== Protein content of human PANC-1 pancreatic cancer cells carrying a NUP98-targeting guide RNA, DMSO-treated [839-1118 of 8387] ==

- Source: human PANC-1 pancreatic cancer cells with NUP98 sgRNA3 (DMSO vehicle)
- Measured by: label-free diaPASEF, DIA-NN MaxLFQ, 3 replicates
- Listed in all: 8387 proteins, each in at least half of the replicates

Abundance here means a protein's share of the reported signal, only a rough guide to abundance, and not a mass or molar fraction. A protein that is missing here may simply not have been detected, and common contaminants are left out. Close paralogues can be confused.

gene	protein_name	amount (%)
PSMD1	26S proteasome non-ATPase regulatory subunit 1	0.027
ELAC2	Zinc phosphodiesterase ELAC protein 2	0.027
GFPT1	Glutamine--fructose-6-phosphate aminotransferase [isomerizing] 1	0.027
DEK	Protein DEK	0.027
NIT2	Omega-amidase NIT2	0.027
NUDT5	ADP-sugar pyrophosphatase	0.027
PDCD6	Programmed cell death protein 6	0.027
GALNT2	Polypeptide N-acetylgalactosaminyltransferase 2	0.027
BRIX1	Ribosome biogenesis protein BRX1 homolog	0.027
ACTL6A	Actin-like protein 6A	0.027
CPNE3	Copine-3	0.027
GTPBP4	GTP-binding protein 4	0.027
PPP2CA	Serine/threonine-protein phosphatase 2A catalytic subunit alpha isoform	0.027
SEC11A	Signal peptidase complex catalytic subunit SEC11A	0.027
PTPA	Serine/threonine-protein phosphatase 2A activator	0.027
POTEF	POTE ankyrin domain family member F	0.027
DNM1L	Dynamin-1-like protein	0.027
RBM14	RNA-binding protein 14	0.027
NT5C2	Cytosolic purine 5'-nucleotidase	0.027
COPZ1	Coatomer subunit zeta-1	0.027
TOP1	DNA topoisomerase 1	0.027
MFGE8	Lactadherin	0.027
PON2	Serum paraoxonase/arylesterase 2	0.027
LARS1	Leucine--tRNA ligase, cytoplasmic	0.027
CHORDC1	Cysteine and histidine-rich domain-containing protein 1	0.027
ACADVL	Very long-chain specific acyl-CoA dehydrogenase, mitochondrial	0.027
VPS29	Vacuolar protein sorting-associated protein 29	0.027
SPTBN1	Spectrin beta chain, non-erythrocytic 1	0.027
PAFAH1B1	Platelet-activating factor acetylhydrolase IB subunit beta	0.027
SRRM1	Serine/arginine repetitive matrix protein 1	0.027
RO60	RNA-binding protein RO60	0.027
DNAJB1	DnaJ homolog subfamily B member 1	0.026
EWSR1	RNA-binding protein EWS	0.026
EBP	3-beta-hydroxysteroid-Delta(8),Delta(7)-isomerase	0.026
NASP	Nuclear autoantigenic sperm protein	0.026
NSUN2	RNA cytosine C(5)-methyltransferase NSUN2	0.026
HNRNPUL2	Heterogeneous nuclear ribonucleoprotein U-like protein 2	0.026
HLA-C	HLA class I histocompatibility antigen, C alpha chain	0.026
PSMD5	26S proteasome non-ATPase regulatory subunit 5	0.026
LMNB2	Lamin-B2	0.026
ABCD3	ATP-binding cassette sub-family D member 3	0.026
HSP90AA2P	Heat shock protein HSP 90-alpha A2	0.026
FEN1	Flap endonuclease 1	0.026
FADS1	Acyl-CoA (8-3)-desaturase	0.026
WARS1	Tryptophan--tRNA ligase, cytoplasmic	0.026
RALA	Ras-related protein Ral-A	0.026
SRI	Sorcin	0.026
RPL36A	Large ribosomal subunit protein eL42	0.026
PSMG1	Proteasome assembly chaperone 1	0.026
DCTPP1	dCTP pyrophosphatase 1	0.026
RCN1	Reticulocalbin-1	0.026
CAT	Catalase	0.026
MYDGF	Myeloid-derived growth factor	0.026
CRKL	Crk-like protein	0.026
PSMD12	26S proteasome non-ATPase regulatory subunit 12	0.026
HNRNPH2	Heterogeneous nuclear ribonucleoprotein H2	0.026
CSNK2B	Casein kinase II subunit beta	0.026
NMT1	Glycylpeptide N-tetradecanoyltransferase 1	0.026
PSMB5	Proteasome subunit beta type-5	0.026
VAMP3	Vesicle-associated membrane protein 3	0.026
NXN	Nucleoredoxin	0.026
HSD17B12	Very-long-chain 3-oxoacyl-CoA reductase	0.026
CLIC4	Chloride intracellular channel protein 4	0.026
DDB1	DNA damage-binding protein 1	0.026
SMCHD1	Structural maintenance of chromosomes flexible hinge domain-containing protein 1	0.026
IDH1	Isocitrate dehydrogenase [NADP] cytoplasmic	0.026
EHD1	EH domain-containing protein 1	0.025
LSM5	U6 snRNA-associated Sm-like protein LSm5	0.025
SKP1	S-phase kinase-associated protein 1	0.025
EML4	Echinoderm microtubule-associated protein-like 4	0.025
RNPS1	RNA-binding protein with serine-rich domain 1	0.025
TIMM44	Mitochondrial import inner membrane translocase subunit TIM44	0.025
PRKAR2A	cAMP-dependent protein kinase type II-alpha regulatory subunit	0.025
H3C15	Histone H3.2	0.025
PSMD14	26S proteasome non-ATPase regulatory subunit 14	0.025
LIMA1	LIM domain and actin-binding protein 1	0.025
HUWE1	E3 ubiquitin-protein ligase HUWE1	0.025
COX7C	Cytochrome c oxidase subunit 7C, mitochondrial	0.025
SNRNP27	U4/U6.U5 small nuclear ribonucleoprotein 27 kDa protein	0.025
DCTN2	Dynactin subunit 2	0.025
PPIH	Peptidyl-prolyl cis-trans isomerase H	0.025
MKI67	Proliferation marker protein Ki-67	0.025
CNN2	Calponin-2	0.025
USP7	Ubiquitin carboxyl-terminal hydrolase 7	0.025
UGGT1	UDP-glucose:glycoprotein glucosyltransferase 1	0.025
MCM4	DNA replication licensing factor MCM4	0.025
DRG1	Developmentally-regulated GTP-binding protein 1	0.025
ANXA11	Annexin A11	0.025
AHSA1	Activator of 90 kDa heat shock protein ATPase homolog 1	0.025
ERLIN1	Erlin-1	0.025
ENOPH1	Enolase-phosphatase E1	0.025
FHL2	Four and a half LIM domains protein 2	0.025
AP2B1	AP-2 complex subunit beta	0.025
MITF	Microphthalmia-associated transcription factor	0.025
CD2AP	CD2-associated protein	0.025
IMPA1	Inositol monophosphatase 1	0.024
EPHA2	Ephrin type-A receptor 2	0.024
MCTS1	Malignant T-cell-amplified sequence 1	0.024
UBE2M	NEDD8-conjugating enzyme Ubc12	0.024
COX7A2	Cytochrome c oxidase subunit 7A2, mitochondrial	0.024
LACTB2	Endoribonuclease LACTB2	0.024
GSPT2	Eukaryotic peptide chain release factor GTP-binding subunit ERF3B	0.024
RAB2A	Ras-related protein Rab-2A	0.024
NHERF1	Na(+)/H(+) exchange regulatory cofactor NHE-RF1	0.024
PSMD6	26S proteasome non-ATPase regulatory subunit 6	0.024
ZNRD2	Protein ZNRD2	0.024
DAZAP1	DAZ-associated protein 1	0.024
FAM50A	Protein FAM50A	0.024
PPIE	Peptidyl-prolyl cis-trans isomerase E	0.024
TECR	Very-long-chain enoyl-CoA reductase	0.024
CTNNBL1	Beta-catenin-like protein 1	0.024
G3BP2	Ras GTPase-activating protein-binding protein 2	0.024
DNAJB11	DnaJ homolog subfamily B member 11	0.024
COPB2	Coatomer subunit beta'	0.024
DDX18	ATP-dependent RNA helicase DDX18	0.024
STRAP	Serine-threonine kinase receptor-associated protein	0.024
TFG	Protein TFG	0.024
ATP5F1D	ATP synthase F(1) complex subunit delta, mitochondrial	0.024
IDE	Insulin-degrading enzyme	0.024
TCOF1	Treacle protein	0.024
SEC22B	Vesicle-trafficking protein SEC22b	0.024
CSTF2	Cleavage stimulation factor subunit 2	0.024
MRTO4	mRNA turnover protein 4 homolog	0.024
SSRP1	FACT complex subunit SSRP1	0.024
PDHA1	Pyruvate dehydrogenase E1 component subunit alpha, somatic form, mitochondrial	0.023
IDH3A	Isocitrate dehydrogenase [NAD] subunit alpha, mitochondrial	0.023
BZW2	eIF5-mimic protein 1	0.023
BAG6	Large proline-rich protein BAG6	0.023
TSN	Translin	0.023
CAD	Multifunctional protein CAD	0.023
SNRPC	U1 small nuclear ribonucleoprotein C	0.023
ATP1A1	Sodium/potassium-transporting ATPase subunit alpha-1	0.023
RTN3	Reticulon-3	0.023
SNRPF	Small nuclear ribonucleoprotein F	0.023
ADGRE5	Adhesion G protein-coupled receptor E5	0.023
PLOD1	Procollagen-lysine,2-oxoglutarate 5-dioxygenase 1	0.023
CERS2	Ceramide synthase 2	0.023
PSMD13	26S proteasome non-ATPase regulatory subunit 13	0.023
KARS1	Lysine--tRNA ligase	0.023
CAV1	Caveolin-1	0.023
TRA2A	Transformer-2 protein homolog alpha	0.023
HDAC2	Histone deacetylase 2	0.023
CLPB	Mitochondrial disaggregase	0.023
METAP2	Methionine aminopeptidase 2	0.023
RAB40C	Ras-related protein Rab-40C	0.023
SNRPA	U1 small nuclear ribonucleoprotein A	0.023
NOP56	Nucleolar protein 56	0.023
RRM2	Ribonucleoside-diphosphate reductase subunit M2	0.023
CDC5L	Cell division cycle 5-like protein	0.023
CSNK1A1	Casein kinase I isoform alpha	0.023
LSM3	U6 snRNA-associated Sm-like protein LSm3	0.023
PEA15	Astrocytic phosphoprotein PEA-15	0.023
PAF1	RNA polymerase II-associated factor 1 homolog	0.023
ERGIC1	Endoplasmic reticulum-Golgi intermediate compartment protein 1	0.023
PLS1	Plastin-1	0.023
TPD52	Tumor protein D52	0.023
KIF5B	Kinesin-1 heavy chain	0.023
PSMB4	Proteasome subunit beta type-4	0.023
SNX3	Sorting nexin-3	0.023
CD9	CD9 antigen	0.023
PFDN4	Prefoldin subunit 4	0.023
COPE	Coatomer subunit epsilon	0.023
SPR	Sepiapterin reductase	0.023
IGF2R	Cation-independent mannose-6-phosphate receptor	0.023
HNRNPUL1	Heterogeneous nuclear ribonucleoprotein U-like protein 1	0.023
ZMPSTE24	CAAX prenyl protease 1 homolog	0.023
PPP2R1B	Serine/threonine-protein phosphatase 2A 65 kDa regulatory subunit A beta isoform	0.023
CNPY2	Protein canopy homolog 2	0.023
NDUFB9	NADH dehydrogenase [ubiquinone] 1 beta subcomplex subunit 9	0.022
SARS2	Serine--tRNA ligase, mitochondrial	0.022
BCCIP	BRCA2 and CDKN1A-interacting protein	0.022
PTMS	Parathymosin	0.022
SUPT16H	FACT complex subunit SPT16	0.022
PSMD4	26S proteasome non-ATPase regulatory subunit 4	0.022
MBNL1	Muscleblind-like protein 1	0.022
MTREX	Exosome RNA helicase MTR4	0.022
PTRH2	Peptidyl-tRNA hydrolase 2, mitochondrial	0.022
SERPINE1	Plasminogen activator inhibitor 1	0.022
EHD4	EH domain-containing protein 4	0.022
SRP68	Signal recognition particle subunit SRP68	0.022
NUDT2	Bis(5'-nucleosyl)-tetraphosphatase [asymmetrical]	0.022
PYCR1	Pyrroline-5-carboxylate reductase 1, mitochondrial	0.022
GNB1	Guanine nucleotide-binding protein G(I)/G(S)/G(T) subunit beta-1	0.022
PGM1	Phosphoglucomutase-1	0.022
NCAPH	Condensin complex subunit 2	0.022
ACSL4	Long-chain-fatty-acid--CoA ligase 4	0.022
HACD3	Very-long-chain (3R)-3-hydroxyacyl-CoA dehydratase 3	0.022
KPNA4	Importin subunit alpha-3	0.022
ECHDC1	Ethylmalonyl-CoA decarboxylase	0.022
DPY30	Protein dpy-30 homolog	0.022
GORASP2	Golgi reassembly-stacking protein 2	0.022
PXN	Paxillin	0.022
GNG12	Guanine nucleotide-binding protein G(I)/G(S)/G(O) subunit gamma-12	0.022
DNM2	Dynamin-2	0.022
PTPN11	Tyrosine-protein phosphatase non-receptor type 11	0.022
SSR4	Translocon-associated protein subunit delta	0.022
NRDC	Nardilysin	0.022
LTA4H	Leukotriene A-4 hydrolase	0.022
NAPA	Alpha-soluble NSF attachment protein	0.022
CRYZ	Quinone oxidoreductase	0.022
PABPN1	Polyadenylate-binding protein 2	0.022
TBL3	Transducin beta-like protein 3	0.022
SCAI	Protein SCAI	0.022
VTA1	Vacuolar protein sorting-associated protein VTA1 homolog	0.022
COX5A	Cytochrome c oxidase subunit 5A, mitochondrial	0.022
ARPC2	Actin-related protein 2/3 complex subunit 2	0.022
ARHGAP1	Rho GTPase-activating protein 1	0.022
NDUFAF4	NADH dehydrogenase [ubiquinone] 1 alpha subcomplex assembly factor 4	0.022
KTN1	Kinectin	0.021
SDHB	Succinate dehydrogenase [ubiquinone] iron-sulfur subunit, mitochondrial	0.021
TOMM20	Mitochondrial import receptor subunit TOM20 homolog	0.021
TTC1	Tetratricopeptide repeat protein 1	0.021
UQCRB	Cytochrome b-c1 complex subunit 7	0.021
PRPF40A	Pre-mRNA-processing factor 40 homolog A	0.021
SFXN1	Sideroflexin-1	0.021
SH3BGRL	Adapter SH3BGRL	0.021
MRPL53	Large ribosomal subunit protein mL53	0.021
AIMP1	Aminoacyl tRNA synthase complex-interacting multifunctional protein 1	0.021
LSM8	U6 snRNA-associated Sm-like protein LSm8	0.021
PPT1	Palmitoyl-protein thioesterase 1	0.021
PCYT1A	Choline-phosphate cytidylyltransferase A	0.021
ACP1	Low molecular weight phosphotyrosine protein phosphatase	0.021
PPP2R5D	Serine/threonine-protein phosphatase 2A 56 kDa regulatory subunit delta isoform	0.021
PYCARD	Apoptosis-associated speck-like protein containing a CARD	0.021
MVP	Major vault protein	0.021
DENR	Density-regulated protein	0.021
MRPL47	Large ribosomal subunit protein uL29m	0.021
HDLBP	Vigilin	0.021
UBR4	E3 ubiquitin-protein ligase UBR4	0.021
DTYMK	Thymidylate kinase	0.021
CARS1	Cysteine--tRNA ligase, cytoplasmic	0.021
SNAPIN	SNARE-associated protein Snapin	0.021
THOC2	THO complex subunit 2	0.021
SLC25A10	Mitochondrial dicarboxylate carrier	0.021
SYPL1	Synaptophysin-like protein 1	0.021
ACAT2	Acetyl-CoA acetyltransferase, cytosolic	0.021
GRB2	Growth factor receptor-bound protein 2	0.021
NDUFA5	NADH dehydrogenase [ubiquinone] 1 alpha subcomplex subunit 5	0.021
BAG2	BAG family molecular chaperone regulator 2	0.021
RNPEP	Aminopeptidase B	0.02
AP2A2	AP-2 complex subunit alpha-2	0.02
NAMPT	Nicotinamide phosphoribosyltransferase	0.02
ACAD9	Complex I assembly factor ACAD9, mitochondrial	0.02
SMARCC2	SWI/SNF complex subunit SMARCC2	0.02
MSH2	DNA mismatch repair protein Msh2	0.02
ADI1	Acireductone dioxygenase	0.02
MTCH2	Mitochondrial carrier homolog 2	0.02
XRN2	5'-3' exoribonuclease 2	0.02
AASDHPPT	L-aminoadipate-semialdehyde dehydrogenase-phosphopantetheinyl transferase	0.02
SLC16A3	Monocarboxylate transporter 4	0.02
DECR1	2,4-dienoyl-CoA reductase [(3E)-enoyl-CoA-producing], mitochondrial	0.02
ARPC5L	Actin-related protein 2/3 complex subunit 5-like protein	0.02
DNPH1	5-hydroxymethyl-dUMP N-hydrolase	0.02
POGLUT3	Protein O-glucosyltransferase 3	0.02
CKAP5	Cytoskeleton-associated protein 5	0.02
TIPRL	TIP41-like protein	0.02
PFDN1	Prefoldin subunit 1	0.02
PDCL3	Phosducin-like protein 3	0.02
NPM3	Nucleoplasmin-3	0.02
ATP5ME	ATP synthase F(0) complex subunit e, mitochondrial	0.02
NOP16	Nucleolar protein 16	0.02
SOD2	Superoxide dismutase [Mn], mitochondrial	0.02
AKR1A1	Aldo-keto reductase family 1 member A1	0.02
REXO2	Oligoribonuclease, mitochondrial	0.02
NAA10	N-alpha-acetyltransferase 10	0.02
NUDT1	Oxidized purine nucleoside triphosphate hydrolase	0.02
TIMM23	Mitochondrial import inner membrane translocase subunit Tim23	0.02
LYPLA2	Acyl-protein thioesterase 2	0.02
DYNLRB1	Dynein light chain roadblock-type 1	0.02
LYPLA1	Acyl-protein thioesterase 1	0.02
MRPS26	Small ribosomal subunit protein mS26	0.02
SLC1A5	Neutral amino acid transporter B(0)	0.02
STAT1	Signal transducer and activator of transcription 1-alpha/beta	0.02
TMEM43	Transmembrane protein 43	0.02
PIP4K2C	Phosphatidylinositol 5-phosphate 4-kinase type-2 gamma	0.02
AK6	Adenylate kinase isoenzyme 6	0.02
QARS1	Glutamine--tRNA ligase	0.02
ETFB	Electron transfer flavoprotein subunit beta	0.02
AP2M1	AP-2 complex subunit mu	0.02
HINT2	Adenosine 5'-monophosphoramidase HINT2	0.02